Title: WDR11 (Uncharacterized protein), Gallus gallus

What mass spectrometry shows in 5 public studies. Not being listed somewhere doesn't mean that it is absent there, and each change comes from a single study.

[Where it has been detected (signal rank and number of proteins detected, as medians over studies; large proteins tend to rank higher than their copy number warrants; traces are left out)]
  bursa of Fabricius (Gallus gallus with Reticuloendotheliosis virus): no. 2700 of 5600 (1 study)
  DT40 cells: no. 3000 of 6100 (1 study)
  brain: no. 3300 of 6300 (1 study)
  midbrain: no. 3200 of 5800 (1 study)
  chondrogenic micromass culture: no. 3400 of 5900 (1 study)

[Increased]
  day 15 vs day 1 of chondrogenic culture [chondrogenic micromass cultures from chicken embryonic limb bud chondroprogenitor cells]: 1.5x (n=3)
  day 6 vs day 1 of chondrogenic culture [chondrogenic micromass cultures from chicken embryonic limb bud chondroprogenitor cells]: 1.7x (n=3)